Title: Homo sapiens ARHGEF19 – Rho guanine nucleotide exchange factor 19

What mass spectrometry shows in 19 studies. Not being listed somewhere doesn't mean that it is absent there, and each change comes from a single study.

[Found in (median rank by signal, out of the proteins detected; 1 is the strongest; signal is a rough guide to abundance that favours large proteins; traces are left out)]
• 2-cell embryo — no. 1500 of 6100 (1 study)
• germinal vesicle oocytes — no. 1600 of 6000 (1 study)
• blood neutrophils — no. 3400 of 5000 (1 study)
• NCI-H660 cells — no. 5300 of 9500 (1 study)
• hESC-derived organoids — no. 4900 of 7200 (1 study)
• embryoid bodies — no. 6000 of 9500 (1 study)
• induced pluripotent stem cells — no. 6100 of 9600 (3 studies, 5500 to 6700)

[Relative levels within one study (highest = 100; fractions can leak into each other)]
• HCC70 cells 100, HCC1187 cells 99, HCC1569 cells 86, LCC2 cells 77, down to SK-BR-3 cells 43
• HCC2157 cells 100, SUM185PE cells 92, MDA-MB-453 cells 67, HCC1599 cells 66, down to BT-549 cells 38

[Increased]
• embryoid bodies vs iPSCs, in embryoid bodies differentiated from human hi12 iPSCs vs human hi12 induced pluripotent stem cells: 2.1-fold (n=3)
• squamous cell carcinoma vs adenocarcinoma, in early-stage non-small cell lung cancer tumours: 1.4-fold (n=32)
• rosiglitazone vs DMSO (8 days), in in vitro differentiated human SGBS adipocytes: 2-fold (n=3)

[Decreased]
• covalent PIN1 inhibitor CL41 vs DMSO, in cultured human cells: 1.8-fold (n=2)
• covalent PIN1 inhibitor CL71 vs DMSO, in cultured human cells: 1.5-fold (n=2)
• embryoid body differentiation vs undifferentiated stem cells, in embryoid bodies differentiated from human H9 embryonic stem cells vs human H9 embryonic stem cells: 1.4-fold (n=3)
• embryoid body differentiation vs undifferentiated stem cells, in embryoid bodies differentiated from human HS980 embryonic stem cells vs human HS980 embryonic stem cells: 1.4-fold (n=3)
• induced hepatocytes vs iPSCs, both control, in induced hepatocytes differentiated from human iPSCs in culture vs human induced pluripotent stem cells: quantified only in iPSC control (n=5)
• day 7 of neuronal differentiation vs undifferentiated iPSCs, in human KOLF2.1J iPSCs differentiated into neurons in culture: quantified only in day 0 (n=5)
• day 14 of neuronal differentiation vs undifferentiated iPSCs, in human KOLF2.1J iPSCs differentiated into neurons in culture: quantified only in day 0 (n=5)
• day 21 of neuronal differentiation vs undifferentiated iPSCs, in human KOLF2.1J iPSCs differentiated into neurons in culture: quantified only in day 0 (n=5)
• long-term estrogen-deprived (LTED) vs parental, both serum-starved and unstimulated, in human MCF7 breast cancer cells: quantified only in parental 0 min (n=3)
• 10 µM TBBPS vs DMSO (8 days), in in vitro differentiated human SGBS adipocytes: 1.7-fold (n=4)
• acidic pH 6.4 vs pH 7.4, both in hypoxia, in human SW1222 colorectal cancer cells: 2.4-fold (n=3)

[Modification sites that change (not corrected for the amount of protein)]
• S129 phosphorylation (Q8IW93): 8 days vs 0 min of differentiation, in human pluripotent stem cells differentiating into cerebral organoids: 2.2-fold lower (n=4)
• S197 phosphorylation (Q8IW93): 10% serum (10 min) vs untreated, in human HaCaT cells: 3.2-fold higher (n=4)
• S336 phosphorylation (Q8IW93): hypoxia and glucose deprivation vs normoxia and glucose-replete, in human 5637 bladder cancer cells: quantified only in 5637 normoxia (n=3)
• S336 phosphorylation (Q8IW93): MRTX1257 (72 h) vs DMSO, in human NCI-H358 lung cancer cells: 1.7-fold higher (n=4)
• S336 phosphorylation (Q8IW93): 4 days vs 0 min of differentiation, in human pluripotent stem cells differentiating into cerebral organoids: 2.2-fold lower (n=4)
• S336 phosphorylation (Q8IW93): 8 days vs 0 min of differentiation, in human pluripotent stem cells differentiating into cerebral organoids: 2.8-fold lower (n=4)